**Spry4 (Sprouty RTK signaling antagonist 4) in Rattus norvegicus**

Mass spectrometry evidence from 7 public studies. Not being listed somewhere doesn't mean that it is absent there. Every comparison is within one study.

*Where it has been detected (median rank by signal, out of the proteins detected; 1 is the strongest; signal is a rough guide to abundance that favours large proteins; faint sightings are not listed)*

- INS-1 cells | no. 2900 of 5000 (1 study)
- cardiomyocytes | no. 3000 of 4700 (2 studies, 2500 to 3500)
- primitive heart tube | no. 4500 of 7100 (1 study)
- INS-1E cells | no. 7000 of 10000 (1 study)

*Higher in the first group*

- angiotumoroids of primary rat breast tumor cells co-cultured with adipose-derived microvascular fragments in low-attachment culture vs spheroids of primary rat breast tumor cells grown in low-attachment culture | angiotumoroid (tumor cells plus microvascular fragments) vs tumor cell spheroid | quantified only in Angiotumoroid (n=4)
- angiotumoroids of primary rat breast tumor cells co-cultured with adipose-derived microvascular fragments in low-attachment culture vs spheroids of rat adipose-derived microvascular fragments grown in low-attachment culture | angiotumoroid (tumor cells plus microvascular fragments) vs microvascular fragment spheroid | 1.8x (n=4)

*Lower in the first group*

- membrane-enriched fraction of rat L6 myoblast cell line differentiated into myotubes | 1 day of differentiation vs undifferentiated myoblasts | 1.5x (n=3)
- membrane-enriched fraction of rat L6 myoblast cell line differentiated into myotubes | 3 days of differentiation vs undifferentiated myoblasts | 2.4x (n=3)
- membrane-enriched fraction of rat L6 myoblast cell line differentiated into myotubes | 7-day myotubes vs undifferentiated myoblasts | 3.7x (n=3)